Title: Arabidopsis thaliana TCP22, Transcription factor TCP22

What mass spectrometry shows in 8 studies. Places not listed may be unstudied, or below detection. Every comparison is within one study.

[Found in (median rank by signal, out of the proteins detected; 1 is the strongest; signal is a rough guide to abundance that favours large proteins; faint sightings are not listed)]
* root: rank 3300 of 7800 (2 studies, 2100 to 4600)
* seedling: rank 3800 of 5900 (2 studies, 3000 to 4700)

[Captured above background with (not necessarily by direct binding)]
* streptavidin-enriched biotinylated proteins from aerial parts of estradiol-induced transgenic Arabidopsis thaliana plants | MKK2-TurboID pull-down vs TurboID alone | 7.2x (n=3)
* streptavidin pull-downs from 10-day-old Arabidopsis thaliana seedlings | ACINUS-TurboID vs TurboID-YFP control | quantified only in ACINUS-TurboID (n=3)
* streptavidin pull-downs from 10-day-old Arabidopsis thaliana seedlings | ACINUSΔRSB-TurboID vs TurboID-YFP control | quantified only in ACINUS ΔRSB-TurboID (n=3)
* streptavidin pull-downs from Arabidopsis thaliana seedlings expressing RGA-TurboID vs streptavidin pull-downs from Arabidopsis thaliana seedlings expressing GFP-TurboID | RGA-TurboID pull-down vs GFP-TurboID control | quantified only in RGA-TurboID (n=3)
* streptavidin pull-downs from biotin-treated Arabidopsis thaliana seedlings expressing TurboID fusions | ACINUS ΔRSB-TurboID pull-down vs YFP-TurboID control | 3.4x (n=3)
* streptavidin pull-downs from biotin-treated Arabidopsis thaliana seedlings expressing TurboID fusions | RSB-TurboID pull-down vs YFP-TurboID control | 2.5x (n=3)